== Thioredoxin-interacting protein (TXNIP) in Sus scrofa ==

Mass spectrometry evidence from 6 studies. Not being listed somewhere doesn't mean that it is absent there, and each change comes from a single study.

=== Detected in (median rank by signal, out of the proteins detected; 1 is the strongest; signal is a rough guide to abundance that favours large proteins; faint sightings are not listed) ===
• proximal colon | no. 1500 of 3500 (1 study)
• longissimus dorsi muscle | no. 2000 of 5100 (1 study)
• distal colon | no. 2100 of 3200 (1 study)
• cecum | no. 2200 of 3500 (1 study)
• lung | no. 3000 of 6100 (1 study)
• granulosa cells | no. 2600 of 4300 (1 study)
• pancreatic ductal organoids | no. 4200 of 8300 (1 study)
• left ventricle | no. 3300 of 5000 (1 study)
• right atrium | no. 3500 of 5200 (1 study)

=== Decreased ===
• longissimus dorsi muscle of large-body Lijiang pigs | 6 months vs 0 months old, large-body Lijiang pigs | 2.7× (n=3)
• longissimus dorsi muscle of small-body Lijiang pigs | 6 months vs 0 months old, small-body Lijiang pigs | 2.1× (n=3)

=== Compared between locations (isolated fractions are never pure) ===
• gastrointestinal mucus of adult pig | jejunum vs proximal colon | 1.3× lower (n=3)